**ABRA C-terminal like (ABRACL) in Sus scrofa**

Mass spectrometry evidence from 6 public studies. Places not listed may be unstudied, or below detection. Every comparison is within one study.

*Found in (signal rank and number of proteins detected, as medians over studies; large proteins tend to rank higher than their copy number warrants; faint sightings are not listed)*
• lung [#340 of 920 (1 study)]
• peripheral blood mononuclear cells [#940 of 2800 (1 study)]
• airway leukocytes [#940 of 2400 (1 study)]
• lung [#1800 of 6100 (1 study)]
• longissimus dorsi muscle [#2200 of 5100 (1 study)]
• lung upper lobe [#2000 of 2900 (1 study)]

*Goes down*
• longissimus dorsi muscle of large-body Lijiang pigs; 6 months vs 0 months old, large-body Lijiang pigs: 3× (n=3)
• longissimus dorsi muscle of small-body Lijiang pigs; 6 months vs 0 months old, small-body Lijiang pigs: 3.1× (n=3)